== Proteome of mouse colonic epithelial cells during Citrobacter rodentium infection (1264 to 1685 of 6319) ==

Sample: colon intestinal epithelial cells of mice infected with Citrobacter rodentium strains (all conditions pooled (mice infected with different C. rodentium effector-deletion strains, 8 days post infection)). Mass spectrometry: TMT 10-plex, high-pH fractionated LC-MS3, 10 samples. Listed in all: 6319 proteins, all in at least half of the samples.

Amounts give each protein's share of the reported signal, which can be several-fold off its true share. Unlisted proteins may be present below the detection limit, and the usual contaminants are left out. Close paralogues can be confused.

Itprid2 (Protein ITPRID2): 200 ppm; L1cam (Neural cell adhesion molecule L1): 200 ppm; Crat (Carnitine O-acetyltransferase): 200 ppm; Efnb1 (Ephrin-B1): 200 ppm; Otc (Ornithine transcarbamylase, mitochondrial): 200 ppm; Epb41l3 (Band 4.1-like protein 3): 200 ppm; Rdh14 (Retinol dehydrogenase 14): 200 ppm; Hmga1 (High mobility group protein HMG-I/HMG-Y): 200 ppm; Dnajc7 (DnaJ homolog subfamily C member 7): 200 ppm; Ik (Protein Red): 200 ppm; Pycard (Apoptosis-associated speck-like protein containing a CARD): 200 ppm; Adh1 (Alcohol dehydrogenase 1): 200 ppm; Parp14 (Protein mono-ADP-ribosyltransferase PARP14): 200 ppm; Serpinb6 (Serpin B6): 200 ppm; Casd1 (N-acetylneuraminate (7)9-O-acetyltransferase): 200 ppm; Pdcd4 (Programmed cell death protein 4): 200 ppm; Gsdmd (Gasdermin-D): 200 ppm; Yy1 (Transcriptional repressor protein YY1): 200 ppm; Zfr (Zinc finger RNA-binding protein): 200 ppm; Sun2 (SUN domain-containing protein 2): 200 ppm; Zbtb7a (Zinc finger and BTB domain-containing protein 7A): 200 ppm; Mcm5 (DNA replication licensing factor MCM5): 200 ppm; Sart3 (Spliceosome associated factor 3, U4/U6 recycling protein): 200 ppm; Tpp2 (Tripeptidyl-peptidase 2): 200 ppm; Mtx2 (Metaxin-2): 200 ppm; Mat2a (S-adenosylmethionine synthase isoform type-2): 200 ppm; Ptgr3 (Prostaglandin reductase-3): 200 ppm.
Mrpl58 (Large ribosomal subunit protein mL62): 200 ppm; Fmr1 (Fragile X messenger ribonucleoprotein 1): 200 ppm; Prdx2 (Peroxiredoxin-2): 200 ppm; Atp8a1 (Phospholipid-transporting ATPase IA): 200 ppm; Acot8 (Acyl-coenzyme A thioesterase 8): 200 ppm; Eps15l1 (Epidermal growth factor receptor substrate 15-like 1): 200 ppm; Prodh (Proline dehydrogenase 1, mitochondrial): 200 ppm; Prpf31 (U4/U6 small nuclear ribonucleoprotein Prp31): 200 ppm; Edem3 (ER degradation-enhancing alpha-mannosidase-like protein 3): 200 ppm; Eps8l2 (Epidermal growth factor receptor kinase substrate 8-like protein 2): 200 ppm; Myl12b (Myosin regulatory light chain 12B): 200 ppm; Pi4ka (Phosphatidylinositol 4-kinase alpha): 200 ppm; Eif3e (Eukaryotic translation initiation factor 3 subunit E): 200 ppm; Dnajc5 (DnaJ homolog subfamily C member 5): 200 ppm; Cdk11b (Cyclin-dependent kinase 11B): 200 ppm; Usp39 (Ubiquitin carboxyl-terminal hydrolase 39): 200 ppm; Vat1 (Synaptic vesicle membrane protein VAT-1 homolog): 200 ppm; Rala (Ras-related protein Ral-A): 200 ppm; Eif4b (Eukaryotic translation initiation factor 4B): 200 ppm; Stx5 (Syntaxin-5): 200 ppm; Galnt3 (Polypeptide N-acetylgalactosaminyltransferase 3): 200 ppm; Gng12 (Guanine nucleotide-binding protein G(I)/G(S)/G(O) subunit gamma-12): 200 ppm; Apoo (MICOS complex subunit Mic26): 200 ppm; Man2b1 (Lysosomal alpha-mannosidase): 200 ppm; Ccdc90b (Coiled-coil domain-containing protein 90B, mitochondrial): 200 ppm; Psmc5 (26S proteasome regulatory subunit 8): 200 ppm; Mrpl40 (Large ribosomal subunit protein mL40): 190 ppm.
Vasp (Vasodilator-stimulated phosphoprotein): 190 ppm; Stag1 (Cohesin subunit SA-1): 190 ppm; Cask (Peripheral plasma membrane protein CASK): 190 ppm; Itgav (Integrin alpha-V): 190 ppm; Endod1 (Endonuclease domain-containing 1 protein): 190 ppm; Nipsnap2 (Protein NipSnap homolog 2): 190 ppm; Gsr (Glutathione reductase, mitochondrial): 190 ppm; Mrpl3 (Large ribosomal subunit protein uL3m): 190 ppm; Specc1 (Cytospin-B): 190 ppm; Bcl2l14 (Apoptosis facilitator Bcl-2-like protein 14): 190 ppm; Gk (Glycerol kinase): 190 ppm; Lemd3 (Inner nuclear membrane protein Man1): 190 ppm; Psma7 (Proteasome subunit alpha type-7): 190 ppm; Akr1c13 (Aldo-keto reductase family 1 member C13): 190 ppm; Ass1 (Argininosuccinate synthase): 190 ppm; Ufsp2 (Ufm1-specific protease 2): 190 ppm; Gfm2 (Ribosome-releasing factor 2, mitochondrial): 190 ppm; Adar (Double-stranded RNA-specific adenosine deaminase): 190 ppm; Gars1 (Glycine--tRNA ligase): 190 ppm; Hars2 (Histidine--tRNA ligase, mitochondrial): 190 ppm; Cenpv (Centromere protein V): 190 ppm; Qrsl1 (Glutamyl-tRNA(Gln) amidotransferase subunit A, mitochondrial): 190 ppm; Tmem165 (Putative divalent cation/proton antiporter TMEM165): 190 ppm; Paf1 (RNA polymerase II-associated factor 1 homolog): 190 ppm; Sel1l3 (Protein sel-1 homolog 3): 190 ppm; Psmd13 (26S proteasome non-ATPase regulatory subunit 13): 190 ppm; Acsf3 (Malonate--CoA ligase ACSF3, mitochondrial): 190 ppm.
Ndufa13 (NADH dehydrogenase [ubiquinone] 1 alpha subcomplex subunit 13): 190 ppm; Capza1 (F-actin-capping protein subunit alpha-1): 190 ppm; Tap1 (Antigen peptide transporter 1): 190 ppm; Galnt5 (Polypeptide N-acetylgalactosaminyltransferase 5): 190 ppm; Rtn4 (Reticulon-4): 190 ppm; Snx5 (Sorting nexin-5): 190 ppm; Rpl32 (Large ribosomal subunit protein eL32): 190 ppm; Cd82 (CD82 antigen): 190 ppm; Hint2 (Adenosine 5'-monophosphoramidase HINT2): 190 ppm; Chmp1a (Charged multivesicular body protein 1a): 190 ppm; Uba2 (SUMO-activating enzyme subunit 2): 190 ppm; Kif2a (Kinesin-like protein KIF2A): 190 ppm; Ap1m2 (AP-1 complex subunit mu-2): 190 ppm; Ero1a (ERO1-like protein alpha): 190 ppm; Glb1 (Beta-galactosidase): 190 ppm; Srsf4 (Serine/arginine-rich splicing factor 4): 190 ppm; Parp9 (Protein mono-ADP-ribosyltransferase PARP9): 190 ppm; Ndufaf1 (Complex I intermediate-associated protein 30, mitochondrial): 190 ppm; Ddrgk1 (DDRGK domain-containing protein 1): 190 ppm; Tap2 (Antigen peptide transporter 2): 190 ppm; Dync1li1 (Cytoplasmic dynein 1 light intermediate chain 1): 190 ppm; Phip (PH-interacting protein): 190 ppm; Bphl (Serine hydrolase BPHL): 190 ppm; Clpp (ATP-dependent Clp protease proteolytic subunit, mitochondrial): 190 ppm; Pon2 (Serum paraoxonase/arylesterase 2): 190 ppm; Anxa7 (Annexin A7): 190 ppm; Parva (Alpha-parvin): 190 ppm.
Set (Protein SET): 190 ppm; Etf1 (Eukaryotic peptide chain release factor subunit 1): 190 ppm; Gale (UDP-glucose 4-epimerase): 190 ppm; Abcd1 (ATP-binding cassette sub-family D member 1): 190 ppm; Rbm8a (RNA-binding protein 8A): 190 ppm; Gstm1 (Glutathione S-transferase Mu 1): 190 ppm; Spcs3 (Signal peptidase complex subunit 3): 190 ppm; Ncln (BOS complex subunit NCLN): 190 ppm; Plg (Plasminogen): 190 ppm; Emd (Emerin): 190 ppm; Rbm5 (RNA-binding protein 5): 190 ppm; Smarcd2 (SWI/SNF-related matrix-associated actin-dependent regulator of chromatin subfamily D member 2): 190 ppm; Cpne3 (Copine-3): 190 ppm; Sult1b1 (Sulfotransferase 1B1): 190 ppm; Mphosph10 (U3 small nucleolar ribonucleoprotein protein MPP10): 190 ppm; Bop1 (Ribosome biogenesis protein BOP1): 190 ppm; Septin7 (Septin-7): 190 ppm; Spg7 (Mitochondrial inner membrane m-AAA protease component paraplegin): 190 ppm; Aars2 (Alanine--tRNA ligase, mitochondrial): 190 ppm; Tecr (Very-long-chain enoyl-CoA reductase): 190 ppm; Acox3 (Peroxisomal acyl-coenzyme A oxidase 3): 190 ppm; Fam162a (Protein FAM162A): 190 ppm; Atic (Bifunctional purine biosynthesis protein ATIC): 190 ppm; Wdr43 (WD repeat-containing protein 43): 190 ppm; Patj (InaD-like protein): 190 ppm; Farp2 (FERM, ARHGEF and pleckstrin domain-containing protein 2): 190 ppm; Mrpl45 (Large ribosomal subunit protein mL45): 190 ppm.
Ocln (Occludin): 190 ppm; Cyp20a1 (Cytochrome P450 20A1): 190 ppm; Hook1 (Protein Hook homolog 1): 180 ppm; Usp5 (Ubiquitin carboxyl-terminal hydrolase 5): 180 ppm; Pgap1 (GPI inositol-deacylase): 180 ppm; Itga5 (Integrin alpha-5): 180 ppm; Septin9 (Septin-9): 180 ppm; Gpi (Glucose-6-phosphate isomerase): 180 ppm; Pcbp2 (Poly(rC)-binding protein 2): 180 ppm; Wdr18 (WD repeat-containing protein 18): 180 ppm; Cav1 (Caveolin-1): 180 ppm; Slc25a4 (ADP/ATP translocase 1): 180 ppm; As3mt (Arsenite methyltransferase): 180 ppm; Cr1l (Complement component receptor 1-like protein): 180 ppm; Spcs2 (Signal peptidase complex subunit 2): 180 ppm; B4galnt3 (Beta-1,4-N-acetylgalactosaminyltransferase 3): 180 ppm; Tmt1b (Thiol S-methyltransferase TMT1B): 180 ppm; Aqp4 (Aquaporin-4): 180 ppm; Cdc42bpb (Serine/threonine-protein kinase MRCK beta): 180 ppm; Rrp1b (Ribosomal RNA processing protein 1 homolog B): 180 ppm; Coro1b (Coronin-1B): 180 ppm; Rbbp7 (Histone-binding protein RBBP7): 180 ppm; Khdrbs1 (KH domain-containing, RNA-binding, signal transduction-associated protein 1): 180 ppm; Cisd3 (CDGSH iron-sulfur domain-containing protein 3, mitochondrial): 180 ppm; Ahsg (Alpha-2-HS-glycoprotein): 180 ppm; Emc8 (ER membrane protein complex subunit 8): 180 ppm; Rab3gap2 (Rab3 GTPase-activating protein non-catalytic subunit): 180 ppm.
Far1 (Fatty acyl-CoA reductase 1): 180 ppm; Rpl38 (Large ribosomal subunit protein eL38): 180 ppm; Ctss (Cathepsin S): 180 ppm; dnaK (Chaperone protein DnaK) from Citrobacter rodentium: 180 ppm; Eif2a (Eukaryotic translation initiation factor 2A): 180 ppm; Rnpep (Aminopeptidase B): 180 ppm; Stx12 (Syntaxin-12): 180 ppm; Fam177a1 (Protein FAM177A1): 180 ppm; Plgrkt (Plasminogen receptor (KT)): 180 ppm; Rif1 (Telomere-associated protein RIF1): 180 ppm; Pcyt1a (Choline-phosphate cytidylyltransferase A): 180 ppm; Eif5 (Eukaryotic translation initiation factor 5): 180 ppm; Tmx1 (Thioredoxin-related transmembrane protein 1): 180 ppm; Arpc5 (Actin-related protein 2/3 complex subunit 5): 180 ppm; Eps15 (Epidermal growth factor receptor substrate 15): 180 ppm; Lypla1 (Acyl-protein thioesterase 1): 180 ppm; Pcbp1 (Poly(rC)-binding protein 1): 180 ppm; Mgat5 (Alpha-1,6-mannosylglycoprotein 6-beta-N-acetylglucosaminyltransferase A): 180 ppm; Ndufv3 (NADH dehydrogenase [ubiquinone] flavoprotein 3, mitochondrial): 180 ppm; Fam20b (Glycosaminoglycan xylosylkinase): 180 ppm; Cwc15 (Spliceosome-associated protein CWC15 homolog): 180 ppm; Capza2 (F-actin-capping protein subunit alpha-2): 180 ppm; Zmpste24 (CAAX prenyl protease 1 homolog): 180 ppm; P4ha1 (Prolyl 4-hydroxylase subunit alpha-1): 180 ppm; Isy1 (Pre-mRNA-splicing factor ISY1 homolog): 180 ppm; Ctsb (Cathepsin B): 180 ppm; Sap18 (Histone deacetylase complex subunit SAP18): 180 ppm.
Sec61b (Protein transport protein Sec61 subunit beta): 180 ppm; Alg5 (Dolichyl-phosphate beta-glucosyltransferase): 180 ppm; Nsdhl (Sterol-4-alpha-carboxylate 3-dehydrogenase, decarboxylating): 180 ppm; Hacd3 (Very-long-chain (3R)-3-hydroxyacyl-CoA dehydratase 3): 180 ppm; Fgd4 (FYVE, RhoGEF and PH domain-containing protein 4): 180 ppm; Atl3 (Atlastin-3): 180 ppm; Kif4 (Chromosome-associated kinesin KIF4): 180 ppm; Aqr (RNA helicase aquarius): 180 ppm; Sytl1 (Synaptotagmin-like protein 1): 180 ppm; Ola1 (Obg-like ATPase 1): 180 ppm; Bcas2 (Pre-mRNA-splicing factor SPF27): 180 ppm; Papss1 (Bifunctional 3'-phosphoadenosine 5'-phosphosulfate synthase 1): 180 ppm; Larp7 (La-related protein 7): 170 ppm; Psme2 (Proteasome activator complex subunit 2): 170 ppm; Gna14 (Guanine nucleotide-binding protein subunit alpha-14): 170 ppm; Cpox (Oxygen-dependent coproporphyrinogen-III oxidase, mitochondrial): 170 ppm; Prkar2a (cAMP-dependent protein kinase type II-alpha regulatory subunit): 170 ppm; S100a11 (Protein S100-A11): 170 ppm; Metap1 (Methionine aminopeptidase 1): 170 ppm; Zc3h4 (Zinc finger CCCH domain-containing protein 4): 170 ppm; Ifi27l2b (Interferon alpha-inducible protein 27-like protein 2B): 170 ppm; Purb (Transcriptional regulator protein Pur-beta): 170 ppm; Rbm15 (RNA-binding protein 15): 170 ppm; Slc1a5 (Neutral amino acid transporter B(0)): 170 ppm; Gcdh (Glutaryl-CoA dehydrogenase, mitochondrial): 170 ppm; Ash2l (Set1/Ash2 histone methyltransferase complex subunit ASH2): 170 ppm; Mpp7 (MAGUK p55 subfamily member 7): 170 ppm.
Snrnp40 (U5 small nuclear ribonucleoprotein 40 kDa protein): 170 ppm; Tp53bp1 (TP53-binding protein 1): 170 ppm; Insl5 (Insulin-like peptide INSL5): 170 ppm; Slc25a35 (Solute carrier family 25 member 35): 170 ppm; Dpep1 (Dipeptidase 1): 170 ppm; Mrps6 (Small ribosomal subunit protein bS6m): 170 ppm; Epb41 (Protein 4.1): 170 ppm; Gnas (Guanine nucleotide-binding protein G(s) subunit alpha isoforms XLas): 170 ppm; Rpl26 (Large ribosomal subunit protein uL24): 170 ppm; Minpp1 (Multiple inositol polyphosphate phosphatase 1): 170 ppm; Ctsz (Cathepsin Z): 170 ppm; Rps14 (Small ribosomal subunit protein uS11): 170 ppm; Psma1 (Proteasome subunit alpha type-1): 170 ppm; Tm9sf1 (Transmembrane 9 superfamily member 1): 170 ppm; Rbm27 (RNA-binding protein 27): 170 ppm; Cpsf2 (Cleavage and polyadenylation specificity factor subunit 2): 170 ppm; Ociad1 (OCIA domain-containing protein 1): 170 ppm; Nxpe4 (NXPE family member 4): 170 ppm; St6gal1 (Beta-galactoside alpha-2,6-sialyltransferase 1): 170 ppm; Mrpl19 (Large ribosomal subunit protein bL19m): 170 ppm; Arfgef1 (Brefeldin A-inhibited guanine nucleotide-exchange protein 1): 170 ppm; Tnpo1 (Transportin-1): 170 ppm; Gtpbp1 (GTP-binding protein 1): 170 ppm; Dnajb12 (DnaJ homolog subfamily B member 12): 170 ppm; Ptrh2 (Peptidyl-tRNA hydrolase 2, mitochondrial): 170 ppm; Vars2 (Valine--tRNA ligase, mitochondrial): 170 ppm; Rnaset2a (Ribonuclease T2-A): 170 ppm.
Actl6a (Actin-like protein 6A): 170 ppm; Cad (Multifunctional protein CAD): 170 ppm; Ano10 (Anoctamin-10): 170 ppm; Pak2 (Serine/threonine-protein kinase PAK 2): 170 ppm; Dnttip2 (Deoxynucleotidyltransferase terminal-interacting protein 2): 170 ppm; Apobec3 (DNA dC->dU-editing enzyme APOBEC-3): 170 ppm; Mmaa (Methylmalonic aciduria type A homolog, mitochondrial): 170 ppm; Fdps (Farnesyl pyrophosphate synthase): 170 ppm; Foxk1 (Forkhead box protein K1): 170 ppm; St6galnac6 (Alpha-N-acetylgalactosaminide alpha-2,6-sialyltransferase 6): 170 ppm; Mtus1 (Microtubule-associated tumor suppressor 1 homolog): 170 ppm; Ndufaf7 (Protein arginine methyltransferase NDUFAF7, mitochondrial): 170 ppm; Ncor1 (Nuclear receptor corepressor 1): 170 ppm; Picalm (Phosphatidylinositol-binding clathrin assembly protein): 170 ppm; Twf1 (Twinfilin-1): 170 ppm; Ewsr1 (RNA-binding protein EWS): 170 ppm; Cisd2 (CDGSH iron-sulfur domain-containing protein 2): 170 ppm; Lin7c (Protein lin-7 homolog C): 170 ppm; Nudt19 (Acyl-coenzyme A diphosphatase NUDT19): 170 ppm; Ndufb4 (NADH dehydrogenase [ubiquinone] 1 beta subcomplex subunit 4): 170 ppm; Rnf40 (E3 ubiquitin-protein ligase BRE1B): 170 ppm; groL (60 kDa chaperonin) from Citrobacter rodentium: 170 ppm; Prdx4 (Peroxiredoxin-4): 170 ppm; Poldip2 (Polymerase delta-interacting protein 2): 170 ppm; Galnt10 (Polypeptide N-acetylgalactosaminyltransferase 10): 170 ppm; Tom1l2 (TOM1-like protein 2): 170 ppm; Ndufb9 (NADH dehydrogenase [ubiquinone] 1 beta subcomplex subunit 9): 170 ppm.
Stat1 (Signal transducer and activator of transcription 1): 170 ppm; Cd38 (ADP-ribosyl cyclase/cyclic ADP-ribose hydrolase 1): 170 ppm; Pdpr (Pyruvate dehydrogenase phosphatase regulatory subunit, mitochondrial): 170 ppm; Ano1 (Anoctamin-1): 170 ppm; Pycr2 (Pyrroline-5-carboxylate reductase 2): 170 ppm; Ubap2l (Ubiquitin-associated protein 2-like): 170 ppm; Sars2 (Serine--tRNA ligase, mitochondrial): 170 ppm; Mapk3 (Mitogen-activated protein kinase 3): 170 ppm; Dhodh (Dihydroorotate dehydrogenase (quinone), mitochondrial): 170 ppm; Casp1 (Caspase-1): 170 ppm; Armc10 (Armadillo repeat-containing protein 10): 170 ppm; Ces2e (Pyrethroid hydrolase Ces2e): 170 ppm; Tmlhe (Trimethyllysine dioxygenase, mitochondrial): 170 ppm; Tpd52l2 (Tumor protein D54): 170 ppm; Nfs1 (Cysteine desulfurase): 170 ppm; Paxbp1 (PAX3- and PAX7-binding protein 1): 170 ppm; Mrpl44 (Large ribosomal subunit protein mL44): 170 ppm; Mfn2 (Mitofusin-2): 170 ppm; Atp6v0a1 (V-type proton ATPase 116 kDa subunit a 1): 170 ppm; Map2k1 (Dual specificity mitogen-activated protein kinase kinase 1): 170 ppm; Unc45a (Protein unc-45 homolog A): 170 ppm; Slc38a10 (Solute carrier family 38 member 10): 170 ppm; Lrrc47 (Leucine-rich repeat-containing protein 47): 170 ppm; Tmx2 (Thioredoxin-related transmembrane protein 2): 170 ppm; Mrto4 (mRNA turnover protein 4 homolog): 170 ppm; Ints3 (Integrator complex subunit 3): 170 ppm; Cpsf6 (Cleavage and polyadenylation specificity factor subunit 6): 170 ppm.
Fdxr (NADPH:adrenodoxin oxidoreductase, mitochondrial): 160 ppm; eno (Enolase) from Citrobacter rodentium: 160 ppm; Ndufb6 (NADH dehydrogenase [ubiquinone] 1 beta subcomplex subunit 6): 160 ppm; Lnpep (Leucyl-cystinyl aminopeptidase): 160 ppm; Dars2 (Aspartate--tRNA ligase, mitochondrial): 160 ppm; Slk (STE20-like serine/threonine-protein kinase): 160 ppm; Sec63 (Translocation protein SEC63 homolog): 160 ppm; Smarce1 (SWI/SNF-related matrix-associated actin-dependent regulator of chromatin subfamily E member 1): 160 ppm; Pdap1 (28 kDa heat- and acid-stable phosphoprotein): 160 ppm; Psma4 (Proteasome subunit alpha type-4): 160 ppm; Gosr1 (Golgi SNAP receptor complex member 1): 160 ppm; Slc4a2 (Anion exchange protein 2): 160 ppm; Kdm2a (Lysine-specific demethylase 2A): 160 ppm; Glrx5 (Glutaredoxin-related protein 5, mitochondrial): 160 ppm; Rcc2 (Protein RCC2): 160 ppm; Poldip3 (Polymerase delta-interacting protein 3): 160 ppm; Stxbp3 (Syntaxin-binding protein 3): 160 ppm; Cdc73 (Parafibromin): 160 ppm; Dnajc8 (DnaJ homolog subfamily C member 8): 160 ppm; Camk2d (Calcium/calmodulin-dependent protein kinase type II subunit delta): 160 ppm; Lrrc1 (Leucine-rich repeat-containing protein 1): 160 ppm; Sf3b4 (Splicing factor 3B subunit 4): 160 ppm; Cebpz (CCAAT/enhancer-binding protein zeta): 160 ppm; Nsun2 (RNA cytosine C(5)-methyltransferase NSUN2): 160 ppm; Ppm1g (Protein phosphatase 1G): 160 ppm; Gnai2 (Guanine nucleotide-binding protein G(i) subunit alpha-2): 160 ppm; Ilvbl (2-hydroxyacyl-CoA lyase 2): 160 ppm.
Snu13 (NHP2-like protein 1): 160 ppm; Sypl1 (Synaptophysin-like protein 1): 160 ppm; Rpl11 (Large ribosomal subunit protein uL5): 160 ppm; Lamb3 (Laminin subunit beta-3): 160 ppm; Scarb2 (Lysosome membrane protein 2): 160 ppm; Tmx3 (Protein disulfide-isomerase TMX3): 160 ppm; Bpnt1 (3'(2'),5'-bisphosphate nucleotidase 1): 160 ppm; Agpat5 (1-acyl-sn-glycerol-3-phosphate acyltransferase epsilon): 160 ppm; adhE (Aldehyde-alcohol dehydrogenase) from Citrobacter rodentium: 160 ppm; Mtif2 (Translation initiation factor IF-2, mitochondrial): 160 ppm; Nxf1 (Nuclear RNA export factor 1): 160 ppm; Wars2 (Tryptophan--tRNA ligase, mitochondrial): 160 ppm; Rab11fip1 (Rab11 family-interacting protein 1): 160 ppm; Nudc (Nuclear migration protein nudC): 160 ppm; Cers4 (Ceramide synthase 4): 160 ppm; Supt5h (Transcription elongation factor SPT5): 160 ppm; H2ax (Histone H2AX): 160 ppm; Ehd1 (EH domain-containing protein 1): 160 ppm; Slc25a22 (Mitochondrial glutamate carrier 1): 160 ppm; tufA (Elongation factor Tu) from Citrobacter rodentium: 160 ppm; Appl2 (DCC-interacting protein 13-beta): 160 ppm; Fkbp15 (FK506-binding protein 15): 160 ppm; Casp8 (Caspase-8): 160 ppm; Ssr4 (Translocon-associated protein subunit delta): 160 ppm; Ehd2 (EH domain-containing protein 2): 160 ppm; Ube2n (Ubiquitin-conjugating enzyme E2 N): 160 ppm; Iscu (Iron-sulfur cluster assembly enzyme ISCU): 160 ppm.
Bod1l (Biorientation of chromosomes in cell division protein 1-like 1): 160 ppm; Arid1b (AT-rich interactive domain-containing protein 1B): 160 ppm; Mgat3 (Beta-1,4-mannosyl-glycoprotein 4-beta-N-acetylglucosaminyltransferase): 160 ppm; Ythdc2 (3'-5' RNA helicase YTHDC2): 160 ppm; Naxd (ATP-dependent (S)-NAD(P)H-hydrate dehydratase): 160 ppm; Trpm4 (Transient receptor potential cation channel subfamily M member 4): 160 ppm; Timm13 (Mitochondrial import inner membrane translocase subunit Tim13): 160 ppm; Arf6 (ADP-ribosylation factor 6): 160 ppm; Ap3d1 (AP-3 complex subunit delta-1): 160 ppm; Pde4dip (Myomegalin): 160 ppm; Abcb8 (Mitochondrial potassium channel ATP-binding subunit): 160 ppm; Slc9a1 (Sodium/hydrogen exchanger 1): 160 ppm; Park7 (Parkinson disease protein 7 homolog): 160 ppm; Cnpy3 (Protein canopy homolog 3): 160 ppm; Serhl (Serine hydrolase-like protein): 160 ppm; Ralb (Ras-related protein Ral-B): 160 ppm; Nup88 (Nuclear pore complex protein Nup88): 160 ppm; Fads2 (Acyl-CoA 6-desaturase): 160 ppm; Pgam5 (Serine/threonine-protein phosphatase PGAM5, mitochondrial): 160 ppm; Rab3gap1 (Rab3 GTPase-activating protein catalytic subunit): 160 ppm; Hexa (Beta-hexosaminidase subunit alpha): 160 ppm; Irgm1 (Immunity-related GTPase family M protein 1): 160 ppm; Fam98b (Protein FAM98B): 160 ppm; Exoc5 (Exocyst complex component 5): 160 ppm; Prmt1 (Protein arginine N-methyltransferase 1): 160 ppm; Daam1 (Disheveled-associated activator of morphogenesis 1): 160 ppm; Rp2 (Protein XRP2): 160 ppm.
Hmgcr (3-hydroxy-3-methylglutaryl-coenzyme A reductase): 160 ppm; Stat3 (Signal transducer and activator of transcription 3): 160 ppm; Stub1 (E3 ubiquitin-protein ligase CHIP): 160 ppm; Nup58 (Nucleoporin p58/p45): 160 ppm; Atp6v0d1 (V-type proton ATPase subunit d 1): 160 ppm; Afg3l1 (Mitochondrial inner membrane m-AAA protease component AFG3L1): 160 ppm; Tut7 (Terminal uridylyltransferase 7): 150 ppm; Numb (Protein numb homolog): 150 ppm; Fkbp11 (Peptidyl-prolyl cis-trans isomerase FKBP11): 150 ppm; Fam83e (Protein FAM83E): 150 ppm; Rab25 (Ras-related protein Rab-25): 150 ppm; Rps20 (Small ribosomal subunit protein uS10): 150 ppm; Timm9 (Mitochondrial import inner membrane translocase subunit Tim9): 150 ppm; Hmgb1 (High mobility group protein B1): 150 ppm; Nceh1 (Neutral cholesterol ester hydrolase 1): 150 ppm; Klk1 (Kallikrein-1): 150 ppm; Hsdl2 (Hydroxysteroid dehydrogenase-like protein 2): 150 ppm; Cyfip1 (Cytoplasmic FMR1-interacting protein 1): 150 ppm; Gna11 (Guanine nucleotide-binding protein subunit alpha-11): 150 ppm; Arf3 (ADP-ribosylation factor 3): 150 ppm; S100a6 (Protein S100-A6): 150 ppm; Nop14 (Nucleolar protein 14): 150 ppm; Nipsnap1 (Protein NipSnap homolog 1): 150 ppm; Kpna2 (Importin subunit alpha-1): 150 ppm; G3bp2 (Ras GTPase-activating protein-binding protein 2): 150 ppm; Erlin1 (Erlin-1): 150 ppm; Slc5a8 (Sodium-coupled monocarboxylate transporter 1): 150 ppm.
Uhrf1 (E3 ubiquitin-protein ligase UHRF1): 150 ppm; Coa7 (Cytochrome c oxidase assembly factor 7): 150 ppm; Sf1 (Splicing factor 1): 150 ppm; Atp6v0a2 (V-type proton ATPase 116 kDa subunit a 2): 150 ppm; Fxr1 (RNA-binding protein FXR1): 150 ppm; Lemd2 (LEM domain-containing protein 2): 150 ppm; Prkag1 (5'-AMP-activated protein kinase subunit gamma-1): 150 ppm; Dpf2 (Zinc finger protein ubi-d4): 150 ppm; Pigs (GPI-anchor transamidase component PIGS): 150 ppm; Cd44 (CD44 antigen): 150 ppm; Mbd2 (Methyl-CpG-binding domain protein 2): 150 ppm; Pex11b (Peroxisomal membrane protein 11B): 150 ppm; Sel1l (Protein sel-1 homolog 1): 150 ppm; Acot9 (Acyl-coenzyme A thioesterase 9, mitochondrial): 150 ppm; Pafah2 (Platelet-activating factor acetylhydrolase 2, cytoplasmic): 150 ppm; Sorbs2 (Sorbin and SH3 domain-containing protein 2): 150 ppm; Gcg (Pro-glucagon): 150 ppm.